# tRNA (adenine(58)-N(1))-methyltransferase catalytic subunit trm61 (cpd1) in Schizosaccharomyces pombe

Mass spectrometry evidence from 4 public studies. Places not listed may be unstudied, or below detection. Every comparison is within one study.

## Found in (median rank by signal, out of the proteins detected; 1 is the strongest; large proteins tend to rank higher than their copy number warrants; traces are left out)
  cultured cells | #1400 of 2400 (3 studies, 1400 to 1600)

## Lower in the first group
  thiamine (4 h, slp1 repression) vs 0 h [fission yeast p41-nmt1:slp1 cells grown in EMM]: 1.8× (n=4)
  thiamine (5 h, slp1 repression) vs 0 h [fission yeast p41-nmt1:slp1 cells grown in EMM]: 2× (n=4)
  thiamine (6 h, slp1 repression) vs 0 h [fission yeast p41-nmt1:slp1 cells grown in EMM]: 2.3× (n=4)
  phosphate-free medium for 4 h vs before starvation [Schizosaccharomyces pombe whole-cell lysates]: 1.3×
  phosphate-free medium for 8 h vs before starvation [Schizosaccharomyces pombe whole-cell lysates]: 1.7×
  phosphate-free medium for 12 h vs before starvation [Schizosaccharomyces pombe whole-cell lysates]: 1.7×
  phosphate-free medium for 24 h vs before starvation [Schizosaccharomyces pombe whole-cell lysates]: 1.6×